Danio rerio Glyceraldehyde-3-phosphate dehydrogenase 2 (gapdh-2)

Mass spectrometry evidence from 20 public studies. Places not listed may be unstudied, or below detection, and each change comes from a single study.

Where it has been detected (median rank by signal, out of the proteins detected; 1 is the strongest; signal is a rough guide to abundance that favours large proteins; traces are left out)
* telencephalon  no. 11 of 700 (1 study)
* brain  no. 15 of 800 (1 study)
* tectum and habenula  no. 16 of 720 (1 study)
* gastrointestinal tract  no. 27 of 1700 (1 study)
* medulla oblongata  no. 17 of 580 (1 study)
* sperm  no. 75 of 4700 (1 study)
* PAC2 cells  no. 120 of 6400 (1 study)
* testis  no. 61 of 1100 (1 study)
* heart atrium  no. 70 of 830 (1 study)
* eye  no. 59 of 560 (1 study)
* embryo  no. 310 of 4100 (2 studies, 200 to 410)
* larva  no. 230 of 1100 (2 studies, 89 to 380)
* heart  no. 320 of 1200 (1 study)
* endothelial cells  no. 460 of 2000 (1 study)
* larval trunk  no. 820 of 5700 (1 study)
* heart ventricle  no. 230 of 440 (1 study)
* liver  no. 1700 of 5200 (1 study)

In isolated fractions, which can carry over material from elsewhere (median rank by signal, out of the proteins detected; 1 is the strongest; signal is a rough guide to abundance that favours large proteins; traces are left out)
* brain, myelin  no. 16 of 480 (1 study)
* retina photoreceptors, outer segments  no. 34 of 1000 (1 study)
* lens, cortex  no. 58 of 1600 (1 study)
* lens, nucleus  no. 72 of 1500 (1 study)